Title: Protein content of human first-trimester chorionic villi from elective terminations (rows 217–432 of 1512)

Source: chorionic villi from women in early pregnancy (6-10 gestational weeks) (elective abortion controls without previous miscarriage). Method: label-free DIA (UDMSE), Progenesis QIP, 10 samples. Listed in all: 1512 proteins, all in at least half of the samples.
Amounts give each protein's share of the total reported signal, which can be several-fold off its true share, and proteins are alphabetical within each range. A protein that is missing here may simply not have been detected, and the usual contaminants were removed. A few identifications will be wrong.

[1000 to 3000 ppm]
ACTN3 – Alpha-actinin-3 [Q08043]
ALDOA – Fructose-bisphosphate aldolase A [P04075]
ANKRD12 – Ankyrin repeat domain-containing protein 12 [Q6UB98]
ARPC2 – Actin-related protein 2/3 complex subunit 2 [O15144]
BLTP3A – Bridge-like lipid transfer protein family member 3A [Q6BDS2]
CCDC112 – Coiled-coil domain-containing protein 112 [Q8NEF3]
CCT7 – T-complex protein 1 subunit eta [Q99832]
CLTCL1 – Clathrin heavy chain 2 [P53675]
COL4A1 – Collagen alpha-1(IV) chain [P02462]
CPNE1 – Copine-1 [Q99829]
CYB5R1 – NADH-cytochrome b5 reductase 1 [Q9UHQ9]
CYP19A1 – Aromatase [P11511]
DAP3 – Small ribosomal subunit protein mS29 [P51398]
DDX3X – ATP-dependent RNA helicase DDX3X [O00571]
DDX5 – Probable ATP-dependent RNA helicase DDX5 [P17844]
DLST – Dihydrolipoyllysine-residue succinyltransferase component of 2-oxoglutarate dehydrogenase complex, mitochondrial [P36957]
EEF1D – Elongation factor 1-delta [P29692]
EMILIN1 – EMILIN-1 [Q9Y6C2]
ERLIN1 – Erlin-1 [O75477]
FERMT2 – Fermitin family homolog 2 [Q96AC1]
GFAP – Glial fibrillary acidic protein [P14136]
GNA12 – Guanine nucleotide-binding protein subunit alpha-12 [Q03113]
H1-5 – Histone H1.5 [P16401]
HSD17B1 – 17-beta-hydroxysteroid dehydrogenase type 1 [P14061]
HSP90AB1 – Heat shock protein HSP 90-beta [P08238]
HSP90B2P – Putative endoplasmin-like protein [Q58FF3]
HSPE1 – 10 kDa heat shock protein, mitochondrial [P61604]
IGHG1 – Immunoglobulin heavy constant gamma 1 [P01857]
KPNB1 – Importin subunit beta-1 [Q14974]
LCP1 – Plastin-2 [P13796]
MDH2 – Malate dehydrogenase, mitochondrial [P40926]
MOGS – Mannosyl-oligosaccharide glucosidase [Q13724]
MYBBP1A – Myb-binding protein 1A [Q9BQG0]
NDUFA9 – NADH dehydrogenase [ubiquinone] 1 alpha subcomplex subunit 9, mitochondrial [Q16795]
OGN – Mimecan [P20774]
PFN1 – Profilin-1 [P07737]
POR – NADPH--cytochrome P450 reductase [P16435]
PRDX4 – Peroxiredoxin-4 [Q13162]
PRKCSH – Glucosidase 2 subunit beta [P14314]
PTPN12 – Tyrosine-protein phosphatase non-receptor type 12 [Q05209]
RAB39A – Ras-related protein Rab-39A [Q14964]
RDX – Radixin [P35241]
RPL3 – Large ribosomal subunit protein uL3 [P39023]
RPL7 – Large ribosomal subunit protein uL30 [P18124]
RPS11 – Small ribosomal subunit protein uS17 [P62280]
RPS3 – Small ribosomal subunit protein uS3 [P23396]
RPS5 – Small ribosomal subunit protein uS7 [P46782]
RPS6 – Small ribosomal subunit protein eS6 [P62753]
RPS9 – Small ribosomal subunit protein uS4 [P46781]
SEC31A – Protein transport protein Sec31A [O94979]
SEPTIN2 – Septin-2 [Q15019]
SERBP1 – SERPINE1 mRNA-binding protein 1 [Q8NC51]
SERPINA3 – Alpha-1-antichymotrypsin [P01011]
SFXN3 – Sideroflexin-3 [Q9BWM7]
SLC25A1 – Tricarboxylate transport protein, mitochondrial [P53007]
STOML2 – Stomatin-like protein 2, mitochondrial [Q9UJZ1]
SYNCRIP – Heterogeneous nuclear ribonucleoprotein Q [O60506]
TALDO1 – Transaldolase [P37837]
TOP1 – DNA topoisomerase 1 [P11387]
VDAC1 – Non-selective voltage-gated ion channel VDAC1 [P21796]

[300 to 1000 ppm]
AARS1 – Alanine--tRNA ligase, cytoplasmic [P49588]
ACAT1 – Acetyl-CoA acetyltransferase, mitochondrial [P24752]
ACO2 – Aconitate hydratase, mitochondrial [Q99798]
ACSS1 – Acetyl-coenzyme A synthetase 2-like, mitochondrial [Q9NUB1]
ADAM12 – Disintegrin and metalloproteinase domain-containing protein 12 [O43184]
AGPAT3 – 1-acyl-sn-glycerol-3-phosphate acyltransferase gamma [Q9NRZ7]
AK3 – GTP:AMP phosphotransferase AK3, mitochondrial [Q9UIJ7]
ALDH7A1 – Alpha-aminoadipic semialdehyde dehydrogenase [P49419]
AMOTL1 – Angiomotin-like protein 1 [Q8IY63]
APMAP – Adipocyte plasma membrane-associated protein [Q9HDC9]
ARCN1 – Coatomer subunit delta [P48444]
ARF4 – ADP-ribosylation factor 4 [P18085]
ARHGAP1 – Rho GTPase-activating protein 1 [Q07960]
ARHGEF40 – Rho guanine nucleotide exchange factor 40 [Q8TER5]
ARL6IP5 – PRA1 family protein 3 [O75915]
ASAP1 – Arf-GAP with SH3 domain, ANK repeat and PH domain-containing protein 1 [Q9ULH1]
ATP6V1A – V-type proton ATPase catalytic subunit A [P38606]
C4BPA – C4b-binding protein alpha chain [P04003]
CAP1 – Adenylyl cyclase-associated protein 1 [Q01518]
CCDC180 – Coiled-coil domain-containing protein 180 [Q9P1Z9]
CCDC42 – Coiled-coil domain-containing protein 42 [Q96M95]
CCDC88B – Coiled-coil domain-containing protein 88B [A6NC98]
CCT5 – T-complex protein 1 subunit epsilon [P48643]
CFL1 – Cofilin-1 [P23528]
CLIP2 – CAP-Gly domain-containing linker protein 2 [Q9UDT6]
CMAS – N-acylneuraminate cytidylyltransferase [Q8NFW8]
CNPY2 – Protein canopy homolog 2 [Q9Y2B0]
COMP – Cartilage oligomeric matrix protein [P49747]
COPB2 – Coatomer subunit beta' [P35606]
CPNE3 – Copine-3 [O75131]
CPT2 – Carnitine O-palmitoyltransferase 2, mitochondrial [P23786]
CTNNA1 – Catenin alpha-1 [P35221]
CTSD – Cathepsin D [P07339]
DDX1 – ATP-dependent RNA helicase DDX1 [Q92499]
DIS3 – Exosome complex exonuclease RRP44 [Q9Y2L1]
DNAJB11 – DnaJ homolog subfamily B member 11 [Q9UBS4]
DNM1L – Dynamin-1-like protein [O00429]
DSG2 – Desmoglein-2 [Q14126]
EEF1B2 – Elongation factor 1-beta [P24534]
EFEMP1 – EGF-containing fibulin-like extracellular matrix protein 1 [Q12805]
EHD1 – EH domain-containing protein 1 [Q9H4M9]
EIF3CL/EIF3C – Eukaryotic translation initiation factor 3 subunit C-like protein [B5ME19]
EPS8 – Epidermal growth factor receptor kinase substrate 8 [Q12929]
ESYT1 – Extended synaptotagmin-1 [Q9BSJ8]
FH – Fumarate hydratase, mitochondrial [P07954]
GAA – Lysosomal alpha-glucosidase [P10253]
GAPDH – Glyceraldehyde-3-phosphate dehydrogenase [P04406]
GNAI2 – Guanine nucleotide-binding protein G(i) subunit alpha-2 [P04899]
GRIP1 – Glutamate receptor-interacting protein 1 [Q9Y3R0]
H2BC1 – Histone H2B type 1-A [Q96A08]
HADHB – Trifunctional enzyme subunit beta, mitochondrial [P55084]
HBB – Hemoglobin subunit beta [P68871]
HK1 – Hexokinase-1 [P19367]
HNRNPA0 – Heterogeneous nuclear ribonucleoprotein A0 [Q13151]
HNRNPAB – Heterogeneous nuclear ribonucleoprotein A/B [Q99729]
HNRNPDL – Heterogeneous nuclear ribonucleoprotein D-like [O14979]
HNRNPF – Heterogeneous nuclear ribonucleoprotein F [P52597]
HP/HPR – Haptoglobin [P00738]
HSPA2 – Heat shock-related 70 kDa protein 2 [P54652]
IDH1 – Isocitrate dehydrogenase [NADP] cytoplasmic [O75874]
IGHM – Immunoglobulin heavy constant mu [P01871]
IGLC2/IGLC3/IGLC6/… – Immunoglobulin lambda constant 2 [P0DOY2]
IMMT – MICOS complex subunit MIC60 [Q16891]
KATNAL2 – Katanin p60 ATPase-containing subunit A-like 2 [Q8IYT4]
KIF20B – Kinesin-like protein KIF20B [Q96Q89]
KIF5A – Kinesin heavy chain isoform 5A [Q12840]
LAMB2 – Laminin subunit beta-2 [P55268]
LDHB – L-lactate dehydrogenase B chain [P07195]
LGALS3BP – Galectin-3-binding protein [Q08380]
LIN28B – Protein lin-28 homolog B [Q6ZN17]
LRPAP1 – Alpha-2-macroglobulin receptor-associated protein [P30533]
LSS – Lanosterol synthase [P48449]
MEOX1 – Homeobox protein MOX-1 [P50221]
MT-CO2 – Cytochrome c oxidase subunit 2 [P00403]
MVP – Major vault protein [Q14764]
MYH16 – Putative uncharacterized protein MYH16 [Q9H6N6]
MYL6 – Myosin light polypeptide 6 [P60660]
NDUFS3 – NADH dehydrogenase [ubiquinone] iron-sulfur protein 3, mitochondrial [O75489]
NDUFV1 – NADH dehydrogenase [ubiquinone] flavoprotein 1, mitochondrial [P49821]
NEFH – Neurofilament heavy polypeptide [P12036]
NIBAN2 – Protein Niban 2 [Q96TA1]
NPM1 – Nucleophosmin [P06748]
ORC6 – Origin recognition complex subunit 6 [Q9Y5N6]
OSTF1 – Osteoclast-stimulating factor 1 [Q92882]
PA2G4 – Proliferation-associated protein 2G4 [Q9UQ80]
PABPC1L – Polyadenylate-binding protein 1-like [Q4VXU2]
PABPC4 – Polyadenylate-binding protein 4 [Q13310]
PEBP1 – Phosphatidylethanolamine-binding protein 1 [P30086]
PGK1 – Phosphoglycerate kinase 1 [P00558]
PGM2 – Phosphopentomutase [Q96G03]
PGRMC2 – Membrane-associated progesterone receptor component 2 [O15173]
PHB1 – Prohibitin 1 [P35232]
PICALM – Phosphatidylinositol-binding clathrin assembly protein [Q13492]
PKP2 – Plakophilin-2 [Q99959]
PLXNA1 – Plexin-A1 [Q9UIW2]
POGLUT3 – Protein O-glucosyltransferase 3 [Q7Z4H8]
PRDX1 – Peroxiredoxin-1 [Q06830]
PRDX6 – Peroxiredoxin-6 [P30041]
PROSER3 – Proline and serine-rich protein 3 [Q2NL68]
PRPF19 – Pre-mRNA-processing factor 19 [Q9UMS4]
PSG4 – Pregnancy-specific beta-1-glycoprotein 4 [Q00888]
PSMC3 – 26S proteasome regulatory subunit 6A [P17980]
PSMC6 – 26S proteasome regulatory subunit 10B [P62333]
PTBP1 – Polypyrimidine tract-binding protein 1 [P26599]
QARS1 – Glutamine--tRNA ligase [P47897]
RAD23B – UV excision repair protein RAD23 homolog B [P54727]
RAI1 – Retinoic acid-induced protein 1 [Q7Z5J4]
RASA1 – Ras GTPase-activating protein 1 [P20936]
RNF150 – RING finger protein 150 [Q9ULK6]
RNH1 – Ribonuclease inhibitor [P13489]
RPL10/RPL10L – Large ribosomal subunit protein uL16 [P27635]
RPL10A – Large ribosomal subunit protein uL1 [P62906]
RPL13A/RPL13AP3 – Large ribosomal subunit protein uL13 [P40429]
RPL14 – Large ribosomal subunit protein eL14 [P50914]
RPL15 – Large ribosomal subunit protein eL15 [P61313]
RPL18 – Large ribosomal subunit protein eL18 [Q07020]
RPL18A – Large ribosomal subunit protein eL20 [Q02543]
RPL22 – Large ribosomal subunit protein eL22 [P35268]
RPL24 – Large ribosomal subunit protein eL24 [P83731]
RPL30 – Large ribosomal subunit protein eL30 [P62888]
RPL36 – Large ribosomal subunit protein eL36 [Q9Y3U8]
RPL4 – Large ribosomal subunit protein uL4 [P36578]
RPL5 – Large ribosomal subunit protein uL18 [P46777]
RPL8 – Large ribosomal subunit protein uL2 [P62917]
RPS16 – Small ribosomal subunit protein uS9 [P62249]
RPS19 – Small ribosomal subunit protein eS19 [P39019]
RPS20 – Small ribosomal subunit protein uS10 [P60866]
RPS8 – Small ribosomal subunit protein eS8 [P62241]
RPSA – Small ribosomal subunit protein uS2 [P08865]
SAMD9 – Sterile alpha motif domain-containing protein 9 [Q5K651]
SEC23A – Protein transport protein Sec23A [Q15436]
SEC23B – Protein transport protein Sec23B [Q15437]
SEPTIN11 – Septin-11 [Q9NVA2]
SERPINA1 – Alpha-1-antitrypsin [P01009]
SERPINB2 – Plasminogen activator inhibitor 2 [P05120]
SERPINB9 – Serpin B9 [P50453]
SLC25A3 – Solute carrier family 25 member 3 [Q00325]
SLC25A5 – ADP/ATP translocase 2 [P05141]
SP100 – Nuclear autoantigen Sp-100 [P23497]
SRSF1 – Serine/arginine-rich splicing factor 1 [Q07955]
SSBP1 – Single-stranded DNA-binding protein, mitochondrial [Q04837]
ST13P5 – Putative protein FAM10A5 [Q8NFI4]
SYNJ2 – Synaptojanin-2 [O15056]
TANC2 – Protein TANC2 [Q9HCD6]
TCP1 – T-complex protein 1 subunit alpha [P17987]
TENT5A – Terminal nucleotidyltransferase 5A [Q96IP4]
TMEM109/MYOCD – Voltage-gated monoatomic cation channel TMEM109 [Q9BVC6]
TOPAZ1 – Protein TOPAZ1 [Q8N9V7]
TPI1 – Triosephosphate isomerase [P60174]
TPM3 – Tropomyosin alpha-3 chain [P06753]
TUBB – Tubulin beta chain [P07437]
TXNDC5 – Thioredoxin domain-containing protein 5 [Q8NBS9]
UGDH – UDP-glucose 6-dehydrogenase [O60701]
VDAC2 – Non-selective voltage-gated ion channel VDAC2 [P45880]
VTN – Vitronectin [P04004]
ZNFX1 – NFX1-type zinc finger-containing protein 1 [Q9P2E3]